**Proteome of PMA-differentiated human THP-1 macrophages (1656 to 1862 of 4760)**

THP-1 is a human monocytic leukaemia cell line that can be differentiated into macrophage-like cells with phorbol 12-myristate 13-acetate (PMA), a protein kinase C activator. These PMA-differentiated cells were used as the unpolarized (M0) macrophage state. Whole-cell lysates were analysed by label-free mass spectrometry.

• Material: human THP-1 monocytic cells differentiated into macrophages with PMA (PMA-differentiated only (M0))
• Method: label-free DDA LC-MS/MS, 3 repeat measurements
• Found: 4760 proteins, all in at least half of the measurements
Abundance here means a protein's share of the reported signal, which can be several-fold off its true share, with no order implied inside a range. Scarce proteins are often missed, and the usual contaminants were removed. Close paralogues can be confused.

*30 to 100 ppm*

| Gene name | Protein id | Protein |
| --- | --- | --- |
| ACOT2 | P49753 | Acyl-coenzyme A thioesterase 2, mitochondrial |
| ACOT9 | Q9Y305 | Acyl-coenzyme A thioesterase 9, mitochondrial |
| ACTL6A | O96019 | Actin-like protein 6A |
| ACY1 | Q03154 | Aminoacylase-1 |
| ADAM10 | O14672 | Disintegrin and metalloproteinase domain-containing protein 10 |
| ADGRE5 | P48960 | Adhesion G protein-coupled receptor E5 |
| AGFG1 | P52594 | Arf-GAP domain and FG repeat-containing protein 1 |
| AKAP8 | O43823 | A-kinase anchor protein 8 |
| ALAD | P13716 | Delta-aminolevulinic acid dehydratase |
| ALDH1A2 | O94788 | Retinal dehydrogenase 2 |
| AMPD3 | Q01432 | AMP deaminase 3 |
| AP1M1 | Q9BXS5 | AP-1 complex subunit mu-1 |
| AP2A2 | O94973 | AP-2 complex subunit alpha-2 |
| ARF6 | P62330 | ADP-ribosylation factor 6 |
| ARHGEF6 | Q15052 | Rho guanine nucleotide exchange factor 6 |
| ARID1A | O14497 | AT-rich interactive domain-containing protein 1A |
| ARPC1A | Q92747 | Actin-related protein 2/3 complex subunit 1A |
| ARRB1 | P49407 | Beta-arrestin-1 |
| ATG7 | O95352 | Ubiquitin-like modifier-activating enzyme ATG7 |
| ATP6V1F | Q16864 | V-type proton ATPase subunit F |
| AUP1 | Q9Y679 | Lipid droplet-regulating VLDL assembly factor AUP1 |
| BAG6 | P46379 | Large proline-rich protein BAG6 |
| BAZ1A | Q9NRL2 | Bromodomain adjacent to zinc finger domain protein 1A |
| BCL2L13 | Q9BXK5 | Bcl-2-like protein 13 |
| C8orf33 | Q9H7E9 | UPF0488 protein C8orf33 |
| CARHSP1 | Q9Y2V2 | Calcium-regulated heat-stable protein 1 |
| CBSL | P0DN79 | Cystathionine beta-synthase-like protein |
| CC2D1B | Q5T0F9 | Coiled-coil and C2 domain-containing protein 1B |
| CD2AP | Q9Y5K6 | CD2-associated protein |
| CD36 | P16671 | Platelet glycoprotein 4 |
| CHID1 | Q9BWS9 | Chitinase domain-containing protein 1 |
| CKAP5 | Q14008 | Cytoskeleton-associated protein 5 |
| CMAS | Q8NFW8 | N-acylneuraminate cytidylyltransferase |
| COA6 | Q5JTJ3 | Cytochrome c oxidase assembly factor 6 homolog |
| COPG2 | Q9UBF2 | Coatomer subunit gamma-2 |
| CPSF3 | Q9UKF6 | Cleavage and polyadenylation specificity factor subunit 3 |
| CSNK2A1 | P68400 | Casein kinase II subunit alpha |
| CSNK2B | P67870 | Casein kinase II subunit beta |
| CSTF3 | Q12996 | Cleavage stimulation factor subunit 3 |
| CTNNBL1 | Q8WYA6 | Beta-catenin-like protein 1 |
| DAB2 | P98082 | Disabled homolog 2 |
| DCXR | Q7Z4W1 | L-xylulose reductase |
| DDX23 | Q9BUQ8 | Probable ATP-dependent RNA helicase DDX23 |
| DDX24 | Q9GZR7 | ATP-dependent RNA helicase DDX24 |
| DDX60L | Q5H9U9 | Probable ATP-dependent RNA helicase DDX60-like |
| DPM1 | O60762 | Dolichol-phosphate mannosyltransferase subunit 1 |
| DR1 | Q01658 | Protein Dr1 |
| DSTN | P60981 | Destrin |
| ECI1 | P42126 | Enoyl-CoA delta isomerase 1, mitochondrial |
| ECPAS | Q5VYK3 | Proteasome adapter and scaffold protein ECM29 |
| EIF1AX | P47813 | Eukaryotic translation initiation factor 1A, X-chromosomal |
| EIF4G3 | O43432 | Eukaryotic translation initiation factor 4 gamma 3 |
| ENG | P17813 | Endoglin |
| FAM107B | Q9H098 | Protein FAM107B |
| FAM98B | Q52LJ0 | Protein FAM98B |
| FHOD1 | Q9Y613 | FH1/FH2 domain-containing protein 1 |
| FTSJ3 | Q8IY81 | pre-rRNA 2'-O-ribose RNA methyltransferase FTSJ3 |
| GATAD2A | Q86YP4 | Transcriptional repressor p66-alpha |
| GBF1 | Q92538 | Golgi-specific brefeldin A-resistance guanine nucleotide exchange factor 1 |
| GBP1 | P32455 | Guanylate-binding protein 1 |
| GEMIN4 | P57678 | Gem-associated protein 4 |
| GGCT | O75223 | Gamma-glutamylcyclotransferase |
| GGH | Q92820 | Gamma-glutamyl hydrolase |
| GIT1 | Q9Y2X7 | ARF GTPase-activating protein GIT1 |
| GLG1 | Q92896 | Golgi apparatus protein 1 |
| GOLGA2 | Q08379 | Golgin subfamily A member 2 |
| GRWD1 | Q9BQ67 | Glutamate-rich WD repeat-containing protein 1 |
| GSDMD | P57764 | Gasdermin-D |
| GTPBP1 | O00178 | GTP-binding protein 1 |
| GYG1 | P46976 | Glycogenin-1 |
| GYS1 | P13807 | Glycogen [starch] synthase, muscle |
| H3-3A | P84243 | Histone H3.3 |
| H3C15 | Q71DI3 | Histone H3.2 |
| HBS1L | Q9Y450 | HBS1-like protein |
| HEXA | P06865 | Beta-hexosaminidase subunit alpha |
| HINT2 | Q9BX68 | Adenosine 5'-monophosphoramidase HINT2 |
| HK2 | P52789 | Hexokinase-2 |
| HMGCL | P35914 | Hydroxymethylglutaryl-CoA lyase, mitochondrial |
| HNRNPLL | Q8WVV9 | Heterogeneous nuclear ribonucleoprotein L-like |
| HSPA4L | O95757 | Heat shock 70 kDa protein 4L |
| HTATSF1 | O43719 | 17S U2 SnRNP complex component HTATSF1 |
| HTT | P42858 | Huntingtin |
| IBA57 | Q5T440 | Iron-sulfur cluster assembly factor IBA57, mitochondrial |
| IDH3B | O43837 | Isocitrate dehydrogenase [NAD] subunit beta, mitochondrial |
| IK | Q13123 | Protein Red |
| IL4I1 | Q96RQ9 | L-amino-acid oxidase |
| ILK | Q13418 | Scaffold protein ILK |
| INF2 | Q27J81 | Inverted formin-2 |
| IST1 | P53990 | IST1 homolog |
| KDM1A | O60341 | Lysine-specific histone demethylase 1A |
| KDM3B | Q7LBC6 | Lysine-specific demethylase 3B |
| KPNA6 | O60684 | Importin subunit alpha-7 |
| LAIR1 | Q6GTX8 | Leukocyte-associated immunoglobulin-like receptor 1 |
| LIMA1 | Q9UHB6 | LIM domain and actin-binding protein 1 |
| LPXN | O60711 | Leupaxin |
| LRPAP1 | P30533 | Alpha-2-macroglobulin receptor-associated protein |
| LSM4 | Q9Y4Z0 | U6 snRNA-associated Sm-like protein LSm4 |
| MAP2K1 | Q02750 | Dual specificity mitogen-activated protein kinase kinase 1 |
| MAPK14 | Q16539 | Mitogen-activated protein kinase 14 |
| MCTS1 | Q9ULC4 | Malignant T-cell-amplified sequence 1 |
| MEF2D | Q14814 | Myocyte-specific enhancer factor 2D |
| MEMO1 | Q9Y316 | Protein MEMO1 |
| MRPL11 | Q9Y3B7 | Large ribosomal subunit protein uL11m |
| NAE1 | Q13564 | NEDD8-activating enzyme E1 regulatory subunit |
| NCF2 | P19878 | Neutrophil cytosol factor 2 |
| NDUFA9 | Q16795 | NADH dehydrogenase [ubiquinone] 1 alpha subcomplex subunit 9, mitochondrial |
| NDUFV2 | P19404 | NADH dehydrogenase [ubiquinone] flavoprotein 2, mitochondrial |
| NECAP2 | Q9NVZ3 | Adaptin ear-binding coat-associated protein 2 |
| NFKBIE | O00221 | NF-kappa-B inhibitor epsilon |
| NHP2 | Q9NX24 | H/ACA ribonucleoprotein complex subunit 2 |
| NME3 | Q13232 | Nucleoside diphosphate kinase 3 |
| NPLOC4 | Q8TAT6 | Nuclear protein localization protein 4 homolog |
| NQO1 | P15559 | NAD(P)H dehydrogenase [quinone] 1 |
| NUBP1 | P53384 | Cytosolic Fe-S cluster assembly factor NUBP1 |
| NUP214 | P35658 | Nuclear pore complex protein Nup214 |
| NXF1 | Q9UBU9 | Nuclear RNA export factor 1 |
| OAT | P04181 | Ornithine aminotransferase, mitochondrial |
| OGT | O15294 | UDP-N-acetylglucosamine--peptide N-acetylglucosaminyltransferase 110 kDa subunit |
| OPLAH | O14841 | 5-oxoprolinase |
| PAFAH1B2 | P68402 | Platelet-activating factor acetylhydrolase IB subunit alpha2 |
| PAPSS1 | O43252 | Bifunctional 3'-phosphoadenosine 5'-phosphosulfate synthase 1 |
| PARVG | Q9HBI0 | Gamma-parvin |
| PATJ | Q8NI35 | InaD-like protein |
| PCYOX1 | Q9UHG3 | Prenylcysteine oxidase 1 |
| PDCD10 | Q9BUL8 | Programmed cell death protein 10 |
| PDCD11 | Q14690 | Protein RRP5 homolog |
| PDIA5 | Q14554 | Protein disulfide-isomerase A5 |
| PDLIM4 | P50479 | PDZ and LIM domain protein 4 |
| PFAS | O15067 | Phosphoribosylformylglycinamidine synthase |
| PFDN6 | O15212 | Prefoldin subunit 6 |
| PHF5A | Q7RTV0 | PHD finger-like domain-containing protein 5A |
| PLCB2 | Q00722 | 1-phosphatidylinositol 4,5-bisphosphate phosphodiesterase beta-2 |
| PLCB3 | Q01970 | 1-phosphatidylinositol 4,5-bisphosphate phosphodiesterase beta-3 |
| PPFIBP1 | Q86W92 | Liprin-beta-1 |
| PPP1R8 | Q12972 | Nuclear inhibitor of protein phosphatase 1 |
| PPP2R5D | Q14738 | Serine/threonine-protein phosphatase 2A 56 kDa regulatory subunit delta isoform |
| PPP6R1 | Q9UPN7 | Serine/threonine-protein phosphatase 6 regulatory subunit 1 |
| PPP6R2 | O75170 | Serine/threonine-protein phosphatase 6 regulatory subunit 2 |
| PRKACA | P17612 | cAMP-dependent protein kinase catalytic subunit alpha |
| PRPF6 | O94906 | Pre-mRNA-processing factor 6 |
| PRPS1 | P60891 | Ribose-phosphate pyrophosphokinase 1 |
| PTPN11 | Q06124 | Tyrosine-protein phosphatase non-receptor type 11 |
| PTPRJ | Q12913 | Receptor-type tyrosine-protein phosphatase eta |
| PURA | Q00577 | Transcriptional activator protein Pur-alpha |
| RAB1A | P62820 | Ras-related protein Rab-1A |
| RAB31 | Q13636 | Ras-related protein Rab-31 |
| RABGGTA | Q92696 | Geranylgeranyl transferase type-2 subunit alpha |
| RAE1 | P78406 | mRNA export factor RAE1 |
| RBM17 | Q96I25 | Splicing factor 45 |
| RHEB | Q15382 | GTP-binding protein Rheb |
| RIC8A | Q9NPQ8 | Chaperone Ric-8A |
| RNASEH2B | Q5TBB1 | Ribonuclease H2 subunit B |
| ROCK2 | O75116 | Rho-associated protein kinase 2 |
| RPS6KA3 | P51812 | Ribosomal protein S6 kinase alpha-3 |
| RRAGC | Q9HB90 | Ras-related GTP-binding protein C |
| RTF1 | Q92541 | RNA polymerase-associated protein RTF1 homolog |
| SAMD9 | Q5K651 | Sterile alpha motif domain-containing protein 9 |
| SAP30BP | Q9UHR5 | SAP30-binding protein |
| SCAF8 | Q9UPN6 | SR-related and CTD-associated factor 8 |
| SDF2L1 | Q9HCN8 | Stromal cell-derived factor 2-like protein 1 |
| SDHB | P21912 | Succinate dehydrogenase [ubiquinone] iron-sulfur subunit, mitochondrial |
| SEC23IP | Q9Y6Y8 | SEC23-interacting protein |
| SEC61B | P60468 | Protein transport protein Sec61 subunit beta |
| SEPHS1 | P49903 | Selenide, water dikinase 1 |
| SF3A2 | Q15428 | Splicing factor 3A subunit 2 |
| SFXN1 | Q9H9B4 | Sideroflexin-1 |
| SLC1A5 | Q15758 | Neutral amino acid transporter B(0) |
| SLC25A10 | Q9UBX3 | Mitochondrial dicarboxylate carrier |
| SLK | Q9H2G2 | STE20-like serine/threonine-protein kinase |
| SMARCC1 | Q92922 | SWI/SNF complex subunit SMARCC1 |
| SMARCD2 | Q92925 | SWI/SNF-related matrix-associated actin-dependent regulator of chromatin subfamily D member 2 |
| SMU1 | Q2TAY7 | WD40 repeat-containing protein SMU1 |
| SNRPG | P62308 | Small nuclear ribonucleoprotein G |
| SNX1 | Q13596 | Sorting nexin-1 |
| SPN | P16150 | Leukosialin |
| SSR1 | P43307 | Translocon-associated protein subunit alpha |
| STIM1 | Q13586 | Stromal interaction molecule 1 |
| STRN | O43815 | Striatin |
| STT3B | Q8TCJ2 | Dolichyl-diphosphooligosaccharide--protein glycosyltransferase subunit STT3B |
| STX7 | O15400 | Syntaxin-7 |
| SYNGR2 | O43760 | Synaptogyrin-2 |
| SYPL1 | Q16563 | Synaptophysin-like protein 1 |
| TACC1 | O75410 | Transforming acidic coiled-coil-containing protein 1 |
| TAP2 | Q03519 | Antigen peptide transporter 2 |
| TBC1D5 | Q92609 | TBC1 domain family member 5 |
| TES | Q9UGI8 | Testin |
| TFRC | P02786 | Transferrin receptor protein 1 |
| TGFB1 | P01137 | Transforming growth factor beta-1 proprotein |
| TIMM44 | O43615 | Mitochondrial import inner membrane translocase subunit TIM44 |
| TMCO1 | Q9UM00 | Calcium load-activated calcium channel |
| TNKS1BP1 | Q9C0C2 | 182 kDa tankyrase-1-binding protein |
| TOMM20 | Q15388 | Mitochondrial import receptor subunit TOM20 homolog |
| TOP2A | P11388 | DNA topoisomerase 2-alpha |
| TRAPPC11 | Q7Z392 | Trafficking protein particle complex subunit 11 |
| TSNAX | Q99598 | Translin-associated protein X |
| TUBGCP2 | Q9BSJ2 | Gamma-tubulin complex component 2 |
| UBLCP1 | Q8WVY7 | Ubiquitin-like domain-containing CTD phosphatase 1 |
| UPP1 | Q16831 | Uridine phosphorylase 1 |
| UTP18 | Q9Y5J1 | U3 small nucleolar RNA-associated protein 18 homolog |
| UTRN | P46939 | Utrophin |
| VAC14 | Q08AM6 | Protein VAC14 homolog |
| VRK1 | Q99986 | Serine/threonine-protein kinase VRK1 |
| WASHC2A | Q641Q2 | WASH complex subunit 2A |
| WBP2 | Q969T9 | WW domain-binding protein 2 |
| WDR12 | Q9GZL7 | Ribosome biogenesis protein WDR12 |
| ZFR | Q96KR1 | Zinc finger RNA-binding protein |
| ZNF638 | Q14966 | Zinc finger protein 638 |